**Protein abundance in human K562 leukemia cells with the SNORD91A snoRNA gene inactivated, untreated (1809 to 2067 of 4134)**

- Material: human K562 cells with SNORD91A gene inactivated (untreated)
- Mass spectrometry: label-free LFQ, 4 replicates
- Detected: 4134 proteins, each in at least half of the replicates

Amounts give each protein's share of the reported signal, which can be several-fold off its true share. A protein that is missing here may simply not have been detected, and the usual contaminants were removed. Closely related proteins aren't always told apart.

| Rank | Symbol | Protein name | Abundance (ppm) | Seen in |
| --- | --- | --- | --- | --- |
| 1809 | EXOSC10 | Exosome complex component 10 | 74 | 4/4 |
| 1810 | CDC73 | Parafibromin | 73 | 4/4 |
| 1811 | ME2 | NAD-dependent malic enzyme, mitochondrial | 73 | 4/4 |
| 1812 | RBM33 | RNA-binding protein 33 | 73 | 4/4 |
| 1813 | UCHL3 | Ubiquitin carboxyl-terminal hydrolase isozyme L3 | 73 | 4/4 |
| 1814 | PTGES2 | Prostaglandin E synthase 2 | 73 | 4/4 |
| 1815 | MESD | LRP chaperone MESD | 73 | 4/4 |
| 1816 | PRRC2C | Protein PRRC2C | 73 | 4/4 |
| 1817 | NTPCR | Cancer-related nucleoside-triphosphatase | 73 | 4/4 |
| 1818 | CWC15 | Spliceosome-associated protein CWC15 homolog | 73 | 4/4 |
| 1819 | C9orf78 | Splicing factor C9orf78 | 73 | 4/4 |
| 1820 | KIF2A | Kinesin-like protein KIF2A | 73 | 4/4 |
| 1821 | KIF11 | Kinesin-like protein KIF11 | 73 | 4/4 |
| 1822 | PRAME | Melanoma antigen preferentially expressed in tumors | 73 | 4/4 |
| 1823 | TOMM34 | Mitochondrial import receptor subunit TOM34 | 73 | 4/4 |
| 1824 | GYPA | Glycophorin-A | 73 | 3/4 |
| 1825 | HINT2 | Adenosine 5'-monophosphoramidase HINT2 | 72 | 4/4 |
| 1826 | SCAF4 | SR-related and CTD-associated factor 4 | 72 | 4/4 |
| 1827 | SDAD1 | Protein SDA1 homolog | 72 | 4/4 |
| 1828 | TMEM165 | Putative divalent cation/proton antiporter TMEM165 | 72 | 4/4 |
| 1829 | PTPN11 | Tyrosine-protein phosphatase non-receptor type 11 | 72 | 4/4 |
| 1830 | SEC16A | Protein transport protein Sec16A | 72 | 4/4 |
| 1831 | PGP | Glycerol-3-phosphate phosphatase | 72 | 4/4 |
| 1832 | UBE2A | Ubiquitin-conjugating enzyme E2 A | 72 | 4/4 |
| 1833 | PRKAR1A | cAMP-dependent protein kinase type I-alpha regulatory subunit | 72 | 4/4 |
| 1834 | TMA16 | Translation machinery-associated protein 16 | 72 | 4/4 |
| 1835 | AGL | Glycogen debranching enzyme | 72 | 4/4 |
| 1836 | HSD17B11 | Estradiol 17-beta-dehydrogenase 11 | 72 | 4/4 |
| 1837 | CUL1 | Cullin-1 | 72 | 4/4 |
| 1838 | CSTF3 | Cleavage stimulation factor subunit 3 | 72 | 4/4 |
| 1839 | MRPS31 | Small ribosomal subunit protein mS31 | 72 | 4/4 |
| 1840 | PGLS | 6-phosphogluconolactonase | 72 | 4/4 |
| 1841 | MAP1A | Microtubule-associated protein 1A | 72 | 4/4 |
| 1842 | SNX5 | Sorting nexin-5 | 72 | 4/4 |
| 1843 | PPP5C | Serine/threonine-protein phosphatase 5 | 72 | 4/4 |
| 1844 | ACSM3 | Acyl-coenzyme A synthetase ACSM3, mitochondrial | 72 | 4/4 |
| 1845 | LUC7L | Putative RNA-binding protein Luc7-like 1 | 72 | 4/4 |
| 1846 | RAP2C | Ras-related protein Rap-2c | 72 | 3/4 |
| 1847 | RDX | Radixin | 71 | 4/4 |
| 1848 | PSMG3 | Proteasome assembly chaperone 3 | 71 | 4/4 |
| 1849 | MTX2 | Metaxin-2 | 71 | 4/4 |
| 1850 | UBE2E3/UBE2E2 | Ubiquitin-conjugating enzyme E2 E3 | 71 | 3/4 |
| 1851 | GPKOW | G-patch domain and KOW motifs-containing protein | 71 | 4/4 |
| 1852 | NOL8 | Nucleolar protein 8 | 71 | 4/4 |
| 1853 | SUPT6H | Transcription elongation factor SPT6 | 71 | 4/4 |
| 1854 | LSM12 | Protein LSM12 | 71 | 4/4 |
| 1855 | CA1 | Carbonic anhydrase 1 | 71 | 4/4 |
| 1856 | RDH11 | Retinol dehydrogenase 11 | 71 | 4/4 |
| 1857 | GTSF1 | Gametocyte-specific factor 1 | 71 | 4/4 |
| 1858 | DFFA | DNA fragmentation factor subunit alpha | 71 | 4/4 |
| 1859 | PLK1 | Serine/threonine-protein kinase PLK1 | 71 | 4/4 |
| 1860 | TBCD | Tubulin-specific chaperone D | 71 | 4/4 |
| 1861 | CTBP1 | C-terminal-binding protein 1 | 71 | 4/4 |
| 1862 | RPAP3 | RNA polymerase II-associated protein 3 | 70 | 4/4 |
| 1863 | TMEM214 | Transmembrane protein 214 | 70 | 4/4 |
| 1864 | SDCBP | Syntenin-1 | 70 | 4/4 |
| 1865 | VTA1 | Vacuolar protein sorting-associated protein VTA1 homolog | 70 | 4/4 |
| 1866 | GNL1 | Guanine nucleotide-binding protein-like 1 | 70 | 4/4 |
| 1867 | UBE3A | Ubiquitin-protein ligase E3A | 70 | 4/4 |
| 1868 | DYNLT1 | Dynein light chain Tctex-type 1 | 70 | 4/4 |
| 1869 | AAAS | Aladin | 70 | 4/4 |
| 1870 | PBDC1 | Protein PBDC1 | 70 | 4/4 |
| 1871 | HSDL2 | Hydroxysteroid dehydrogenase-like protein 2 | 70 | 4/4 |
| 1872 | GNPDA1 | Glucosamine-6-phosphate deaminase 1 | 70 | 4/4 |
| 1873 | SESN2 | Sestrin-2 | 70 | 4/4 |
| 1874 | OSTF1 | Osteoclast-stimulating factor 1 | 70 | 4/4 |
| 1875 | WRNIP1 | ATPase WRNIP1 | 70 | 4/4 |
| 1876 | NUDT4 | Diphosphoinositol polyphosphate phosphohydrolase 2 | 70 | 4/4 |
| 1877 | HCCS | Holocytochrome c-type synthase | 70 | 4/4 |
| 1878 | RNMT | mRNA cap guanine-N(7) methyltransferase | 70 | 4/4 |
| 1879 | PDHX | Pyruvate dehydrogenase protein X component, mitochondrial | 70 | 4/4 |
| 1880 | SELENBP1 | Methanethiol oxidase | 70 | 4/4 |
| 1881 | NCLN | BOS complex subunit NCLN | 70 | 4/4 |
| 1882 | OSBPL9 | Oxysterol-binding protein-related protein 9 | 70 | 4/4 |
| 1883 | PPIL4 | Peptidyl-prolyl cis-trans isomerase-like 4 | 70 | 4/4 |
| 1884 | TOMM20 | Mitochondrial import receptor subunit TOM20 homolog | 70 | 4/4 |
| 1885 | OTUD7B | OTU domain-containing protein 7B | 70 | 4/4 |
| 1886 | HIBADH | 3-hydroxyisobutyrate dehydrogenase, mitochondrial | 70 | 4/4 |
| 1887 | DDX50 | ATP-dependent RNA helicase DDX50 | 69 | 4/4 |
| 1888 | USP9X | Ubiquitin carboxyl-terminal hydrolase 9X | 69 | 4/4 |
| 1889 | RBM12B | RNA-binding protein 12B | 69 | 4/4 |
| 1890 | NDUFA12 | NADH dehydrogenase [ubiquinone] 1 alpha subcomplex subunit 12 | 69 | 4/4 |
| 1891 | PIR | Pirin | 69 | 4/4 |
| 1892 | TMEM126A | Transmembrane protein 126A | 69 | 4/4 |
| 1893 | CAB39 | Calcium-binding protein 39 | 69 | 4/4 |
| 1894 | EMC7 | Endoplasmic reticulum membrane protein complex subunit 7 | 69 | 4/4 |
| 1895 | PRPF38B | Pre-mRNA-splicing factor 38B | 69 | 4/4 |
| 1896 | SEC62 | Translocation protein SEC62 | 69 | 4/4 |
| 1897 | PREB | Guanine nucleotide-exchange factor SEC12 | 69 | 4/4 |
| 1898 | LLPH | Protein LLP homolog | 69 | 4/4 |
| 1899 | CFAP20 | Cilia- and flagella-associated protein 20 | 69 | 4/4 |
| 1900 | ZNF622 | Cytoplasmic 60S subunit biogenesis factor ZNF622 | 69 | 4/4 |
| 1901 | LTN1 | E3 ubiquitin-protein ligase listerin | 69 | 4/4 |
| 1902 | PRMT3 | Protein arginine N-methyltransferase 3 | 69 | 4/4 |
| 1903 | GNL2 | Nucleolar GTP-binding protein 2 | 68 | 4/4 |
| 1904 | KIF14 | Kinesin-like protein KIF14 | 68 | 4/4 |
| 1905 | PLOD3 | Multifunctional procollagen lysine hydroxylase and glycosyltransferase LH3 | 68 | 4/4 |
| 1906 | HSPBP1 | Hsp70-binding protein 1 | 68 | 4/4 |
| 1907 | NDUFV2 | NADH dehydrogenase [ubiquinone] flavoprotein 2, mitochondrial | 68 | 4/4 |
| 1908 | RACGAP1 | Rac GTPase-activating protein 1 | 68 | 4/4 |
| 1909 | FYTTD1 | UAP56-interacting factor | 68 | 4/4 |
| 1910 | QDPR | Dihydropteridine reductase | 68 | 4/4 |
| 1911 | MRPL45 | Large ribosomal subunit protein mL45 | 68 | 4/4 |
| 1912 | TXNDC9 | Thioredoxin domain-containing protein 9 | 68 | 4/4 |
| 1913 | TTI1 | TELO2-interacting protein 1 homolog | 68 | 4/4 |
| 1914 | COPS8 | COP9 signalosome complex subunit 8 | 68 | 4/4 |
| 1915 | ELP2 | Elongator complex protein 2 | 68 | 4/4 |
| 1916 | MIPEP | Mitochondrial intermediate peptidase | 68 | 4/4 |
| 1917 | PSME3IP1 | PSME3-interacting protein | 68 | 4/4 |
| 1918 | NARS2 | Asparaginyl-tRNA synthetase | 67 | 4/4 |
| 1919 | REXO4 | RNA exonuclease 4 | 67 | 4/4 |
| 1920 | COIL | Coilin | 67 | 4/4 |
| 1921 | METAP2 | Methionine aminopeptidase 2 | 67 | 4/4 |
| 1922 | LIMS1 | LIM and senescent cell antigen-like-containing domain protein 1 | 67 | 4/4 |
| 1923 | THOC1 | THO complex subunit 1 | 67 | 4/4 |
| 1924 | ACOX1 | Peroxisomal acyl-coenzyme A oxidase 1 | 67 | 4/4 |
| 1925 | CASP6 | Caspase-6 | 67 | 4/4 |
| 1926 | SURF6 | Surfeit locus protein 6 | 67 | 4/4 |
| 1927 | APOO | MICOS complex subunit MIC26 | 67 | 4/4 |
| 1928 | CUL4B | Cullin-4B | 67 | 4/4 |
| 1929 | UBE2S | Ubiquitin-conjugating enzyme E2 S | 67 | 4/4 |
| 1930 | DDX20 | Probable ATP-dependent RNA helicase DDX20 | 67 | 4/4 |
| 1931 | PSME1 | Proteasome activator complex subunit 1 | 67 | 4/4 |
| 1932 | FAM98B | Protein FAM98B | 67 | 4/4 |
| 1933 | RAB8A | Ras-related protein Rab-8A | 67 | 4/4 |
| 1934 | PHF5A | PHD finger-like domain-containing protein 5A | 67 | 4/4 |
| 1935 | PUM1 | Pumilio homolog 1 | 66 | 4/4 |
| 1936 | NHLRC2 | NHL repeat-containing protein 2 | 66 | 4/4 |
| 1937 | WTAP | Pre-mRNA-splicing regulator WTAP | 66 | 4/4 |
| 1938 | RAB3GAP2 | Rab3 GTPase-activating protein non-catalytic subunit | 66 | 4/4 |
| 1939 | MRPL14 | Large ribosomal subunit protein uL14m | 66 | 4/4 |
| 1940 | RMDN3 | Regulator of microtubule dynamics protein 3 | 66 | 4/4 |
| 1941 | UBR1 | E3 ubiquitin-protein ligase UBR1 | 66 | 4/4 |
| 1942 | PSME2 | Proteasome activator complex subunit 2 | 66 | 4/4 |
| 1943 | HIKESHI | Protein Hikeshi | 66 | 4/4 |
| 1944 | CYB5R1 | NADH-cytochrome b5 reductase 1 | 66 | 4/4 |
| 1945 | CTSL | Procathepsin L | 66 | 4/4 |
| 1946 | PAPOLA | Poly(A) polymerase alpha | 66 | 4/4 |
| 1947 | LEO1 | RNA polymerase-associated protein LEO1 | 66 | 4/4 |
| 1948 | IQGAP2 | Ras GTPase-activating-like protein IQGAP2 | 66 | 4/4 |
| 1949 | MRPL3 | Large ribosomal subunit protein uL3m | 66 | 4/4 |
| 1950 | GABARAPL2 | Gamma-aminobutyric acid receptor-associated protein-like 2 | 66 | 4/4 |
| 1951 | PDLIM7 | PDZ and LIM domain protein 7 | 66 | 4/4 |
| 1952 | ADD2 | Beta-adducin | 66 | 4/4 |
| 1953 | NOP16 | Nucleolar protein 16 | 66 | 4/4 |
| 1954 | STRN | Striatin | 66 | 4/4 |
| 1955 | CRLF3 | Cytokine receptor-like factor 3 | 66 | 4/4 |
| 1956 | CELF1 | CUGBP Elav-like family member 1 | 66 | 4/4 |
| 1957 | EIF2B2 | Translation initiation factor eIF2B subunit beta | 66 | 4/4 |
| 1958 | LSG1 | Large subunit GTPase 1 homolog | 66 | 4/4 |
| 1959 | PRKAG1 | 5'-AMP-activated protein kinase subunit gamma-1 | 66 | 4/4 |
| 1960 | TARS2 | Threonine--tRNA ligase, mitochondrial | 65 | 4/4 |
| 1961 | YKT6 | Synaptobrevin homolog YKT6 | 65 | 4/4 |
| 1962 | RBBP5 | Retinoblastoma-binding protein 5 | 65 | 4/4 |
| 1963 | CAVIN2 | Caveolae-associated protein 2 | 65 | 4/4 |
| 1964 | ACBD3 | Golgi resident protein GCP60 | 65 | 4/4 |
| 1965 | PITPNA | Phosphatidylinositol transfer protein alpha isoform | 65 | 4/4 |
| 1966 | WDR82 | WD repeat-containing protein 82 | 65 | 4/4 |
| 1967 | SMN1 | Survival motor neuron protein | 65 | 3/4 |
| 1968 | FAM50A | Protein FAM50A | 65 | 4/4 |
| 1969 | MRPS7 | Small ribosomal subunit protein uS7m | 65 | 4/4 |
| 1970 | CDK6 | Cyclin-dependent kinase 6 | 65 | 4/4 |
| 1971 | PPIP5K2 | Inositol hexakisphosphate and diphosphoinositol-pentakisphosphate kinase 2 | 65 | 4/4 |
| 1972 | ATL3 | Atlastin-3 | 65 | 4/4 |
| 1973 | LAMTOR5 | Ragulator complex protein LAMTOR5 | 65 | 4/4 |
| 1974 | SRSF4 | Serine/arginine-rich splicing factor 4 | 65 | 4/4 |
| 1975 | CTU2 | Cytoplasmic tRNA 2-thiolation protein 2 | 65 | 4/4 |
| 1976 | WASF2 | Actin-binding protein WASF2 | 65 | 4/4 |
| 1977 | CLASP2 | CLIP-associating protein 2 | 65 | 4/4 |
| 1978 | EPS15 | Epidermal growth factor receptor substrate 15 | 65 | 4/4 |
| 1979 | NLE1 | Notchless protein homolog 1 | 64 | 4/4 |
| 1980 | WDR33 | pre-mRNA 3' end processing protein WDR33 | 64 | 4/4 |
| 1981 | SAFB2 | Scaffold attachment factor B2 | 64 | 4/4 |
| 1982 | PDCD2L | Programmed cell death protein 2-like | 64 | 4/4 |
| 1983 | ATP6AP1 | V-type proton ATPase subunit S1 | 64 | 4/4 |
| 1984 | WDR46 | WD repeat-containing protein 46 | 64 | 4/4 |
| 1985 | HDDC2 | 5'-deoxynucleotidase HDDC2 | 64 | 4/4 |
| 1986 | POLR1E | DNA-directed RNA polymerase I subunit RPA49 | 64 | 4/4 |
| 1987 | POLD2 | DNA polymerase delta subunit 2 | 64 | 4/4 |
| 1988 | AFG2A | ATPase family gene 2 protein homolog A | 64 | 4/4 |
| 1989 | UBAP2 | Ubiquitin-associated protein 2 | 64 | 4/4 |
| 1990 | ATP6V0C | V-type proton ATPase 16 kDa proteolipid subunit c | 64 | 3/4 |
| 1991 | ATG7 | Ubiquitin-like modifier-activating enzyme ATG7 | 64 | 4/4 |
| 1992 | CD2BP2 | CD2 antigen cytoplasmic tail-binding protein 2 | 64 | 4/4 |
| 1993 | TTC4 | Tetratricopeptide repeat protein 4 | 64 | 4/4 |
| 1994 | PTDSS1 | Phosphatidylserine synthase 1 | 64 | 4/4 |
| 1995 | GAN | Gigaxonin | 64 | 4/4 |
| 1996 | LACTB2 | Endoribonuclease LACTB2 | 64 | 4/4 |
| 1997 | PLCB3 | 1-phosphatidylinositol 4,5-bisphosphate phosphodiesterase beta-3 | 64 | 4/4 |
| 1998 | UBQLN4 | Ubiquilin-4 | 64 | 4/4 |
| 1999 | NDUFB8 | NADH dehydrogenase [ubiquinone] 1 beta subcomplex subunit 8, mitochondrial | 64 | 4/4 |
| 2000 | ZC3H11A | Zinc finger CCCH domain-containing protein 11A | 64 | 4/4 |
| 2001 | DHX36 | ATP-dependent DNA/RNA helicase DHX36 | 64 | 4/4 |
| 2002 | STAMBP | STAM-binding protein | 64 | 4/4 |
| 2003 | UNC45A | Protein unc-45 homolog A | 64 | 4/4 |
| 2004 | DAXX | Death domain-associated protein 6 | 64 | 4/4 |
| 2005 | PLOD1 | Procollagen-lysine,2-oxoglutarate 5-dioxygenase 1 | 64 | 4/4 |
| 2006 | UTP20 | Small subunit processome component 20 homolog | 64 | 4/4 |
| 2007 | PNPO | Pyridoxine-5'-phosphate oxidase | 64 | 4/4 |
| 2008 | RNASEH2A | Ribonuclease H2 subunit A | 63 | 4/4 |
| 2009 | NIF3L1 | NIF3-like protein 1 | 63 | 4/4 |
| 2010 | CHCHD2/CHCHD2P9 | Coiled-coil-helix-coiled-coil-helix domain-containing protein 2 | 63 | 4/4 |
| 2011 | SH3GLB1 | Endophilin-B1 | 63 | 4/4 |
| 2012 | SEPHS1 | Selenide, water dikinase 1 | 63 | 4/4 |
| 2013 | IK | Protein Red | 63 | 4/4 |
| 2014 | CC2D1A | Coiled-coil and C2 domain-containing protein 1A | 63 | 4/4 |
| 2015 | ADISSP | Adipose-secreted signaling protein | 63 | 3/4 |
| 2016 | STT3B | Dolichyl-diphosphooligosaccharide--protein glycosyltransferase subunit STT3B | 63 | 4/4 |
| 2017 | PCYT1A | Choline-phosphate cytidylyltransferase A | 63 | 4/4 |
| 2018 | TMCO1 | Calcium load-activated calcium channel | 63 | 4/4 |
| 2019 | MAGEC1 | Melanoma-associated antigen C1 | 63 | 4/4 |
| 2020 | POFUT1 | GDP-fucose protein O-fucosyltransferase 1 | 63 | 4/4 |
| 2021 | CDC45 | Cell division control protein 45 homolog | 63 | 4/4 |
| 2022 | NOL6 | Nucleolar protein 6 | 63 | 4/4 |
| 2023 | POLR1G | DNA-directed RNA polymerase I subunit RPA34 | 63 | 4/4 |
| 2024 | HPCAL1/HPCA | Hippocalcin-like protein 1 | 63 | 4/4 |
| 2025 | ATP6V0A1 | V-type proton ATPase 116 kDa subunit a 1 | 63 | 4/4 |
| 2026 | CBR1 | Carbonyl reductase [NADPH] 1 | 63 | 4/4 |
| 2027 | PRPF38A | Pre-mRNA-splicing factor 38A | 63 | 4/4 |
| 2028 | SPATS2L | SPATS2-like protein | 63 | 4/4 |
| 2029 | NOC4L | Nucleolar complex protein 4 homolog | 63 | 4/4 |
| 2030 | THYN1 | Thymocyte nuclear protein 1 | 63 | 4/4 |
| 2031 | KLC1 | Kinesin light chain 1 | 63 | 4/4 |
| 2032 | KDM2A | Lysine-specific demethylase 2A | 62 | 4/4 |
| 2033 | SPAG9 | C-Jun-amino-terminal kinase-interacting protein 4 | 62 | 4/4 |
| 2034 | MTX1 | Metaxin-1 | 62 | 4/4 |
| 2035 | SUCLA2 | Succinate--CoA ligase [ADP-forming] subunit beta, mitochondrial | 62 | 4/4 |
| 2036 | PPP4R1 | Serine/threonine-protein phosphatase 4 regulatory subunit 1 | 62 | 4/4 |
| 2037 | UFL1 | E3 UFM1-protein ligase 1 | 62 | 4/4 |
| 2038 | ADI1 | Acireductone dioxygenase | 62 | 4/4 |
| 2039 | AAGAB | Alpha- and gamma-adaptin-binding protein p34 | 62 | 3/4 |
| 2040 | RNF114 | E3 ubiquitin-protein ligase RNF114 | 62 | 4/4 |
| 2041 | NDUFB9 | NADH dehydrogenase [ubiquinone] 1 beta subcomplex subunit 9 | 62 | 4/4 |
| 2042 | MARK2 | Serine/threonine-protein kinase MARK2 | 62 | 4/4 |
| 2043 | AIP | AH receptor-interacting protein | 62 | 4/4 |
| 2044 | MYO18A | Unconventional myosin-XVIIIa | 62 | 4/4 |
| 2045 | PHKG2 | Phosphorylase b kinase gamma catalytic chain, liver/testis isoform | 62 | 3/4 |
| 2046 | DIDO1 | Death-inducer obliterator 1 | 62 | 4/4 |
| 2047 | TMED2 | Transmembrane emp24 domain-containing protein 2 | 62 | 4/4 |
| 2048 | NSA2 | Ribosome biogenesis protein NSA2 homolog | 62 | 4/4 |
| 2049 | SLC27A2 | Long-chain fatty acid transport protein 2 | 62 | 4/4 |
| 2050 | UTP4 | U3 small nucleolar RNA-associated protein 4 homolog | 61 | 4/4 |
| 2051 | TRIM33 | E3 ubiquitin-protein ligase TRIM33 | 61 | 4/4 |
| 2052 | SIGMAR1 | Sigma non-opioid intracellular receptor 1 | 61 | 4/4 |
| 2053 | HIBCH | 3-hydroxyisobutyryl-CoA hydrolase, mitochondrial | 61 | 4/4 |
| 2054 | POLR1B | DNA-directed RNA polymerase I subunit RPA2 | 61 | 4/4 |
| 2055 | GALK2 | N-acetylgalactosamine kinase | 61 | 4/4 |
| 2056 | PRKAR2A | cAMP-dependent protein kinase type II-alpha regulatory subunit | 61 | 4/4 |
| 2057 | SYAP1 | Synapse-associated protein 1 | 61 | 4/4 |
| 2058 | LYPLA2 | Acyl-protein thioesterase 2 | 61 | 4/4 |
| 2059 | NT5DC1 | 5'-nucleotidase domain-containing protein 1 | 61 | 4/4 |
| 2060 | MRPS17 | Small ribosomal subunit protein uS17m | 61 | 4/4 |
| 2061 | NDUFA11 | NADH dehydrogenase [ubiquinone] 1 alpha subcomplex subunit 11 | 61 | 4/4 |
| 2062 | MDN1 | Midasin | 61 | 4/4 |
| 2063 | LRRC40 | Leucine-rich repeat-containing protein 40 | 61 | 4/4 |
| 2064 | KIDINS220 | Kinase D-interacting substrate of 220 kDa | 61 | 4/4 |
| 2065 | MRPL40 | Large ribosomal subunit protein mL40 | 61 | 4/4 |
| 2066 | CPT2 | Carnitine O-palmitoyltransferase 2, mitochondrial | 61 | 4/4 |
| 2067 | HDGFL2 | Hepatoma-derived growth factor-related protein 2 | 61 | 4/4 |